Title: Pseudomonas putida Flagellar M-ring protein (fliF)

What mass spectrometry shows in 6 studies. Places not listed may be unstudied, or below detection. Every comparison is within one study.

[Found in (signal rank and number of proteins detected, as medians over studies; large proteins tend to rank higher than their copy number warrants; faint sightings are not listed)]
* cultured cells  rank 1300 of 2000 (5 studies, 1100 to 2000)

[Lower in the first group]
* Pseudomonas putida KT2440 engineered strain 2595; 24 h vs 8 h in deepwell plates: 4.6× (n=3)
* Pseudomonas putida KT2440 engineered strain 2595; 24 h vs 8 h in tubes: 4.9× (n=3)
* Pseudomonas putida KT2440 engineered strain 2595; 48 h vs 8 h in tubes: quantified only in tube 8 h (n=3)

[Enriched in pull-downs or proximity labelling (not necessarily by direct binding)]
* Pseudomonas putida KT2440 cells labeled in situ and enriched on streptavidin; PQQ2 probe vs native PQQ: 2× (n=4)
* Pseudomonas putida KT2440 cells labeled in situ and enriched on streptavidin; PQQ8 probe vs native PQQ: 2.1× (n=4)